== MNN24 – Alpha-1,2-mannosyltransferase MNN24, Candida albicans ==

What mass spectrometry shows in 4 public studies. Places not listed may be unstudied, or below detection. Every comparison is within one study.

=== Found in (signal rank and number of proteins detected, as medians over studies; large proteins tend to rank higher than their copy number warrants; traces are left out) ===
• cultured cells [rank 2300 of 3900 (2 studies, 2000 to 2600)]
• bone marrow-derived macrophages (Mus musculus with Candida albicans) [rank 3600 of 9300 (1 study)]

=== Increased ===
• Candida albicans SC5314 cells; Lee medium vs YNB minimal medium: 3.7-fold (n=4)
• Candida albicans SC5314 cells; Spider medium vs YNB minimal medium: 4.1-fold (n=4)

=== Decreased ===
• Candida albicans cells; 60 min copper stress vs before copper, wild type: 1.6-fold (n=2)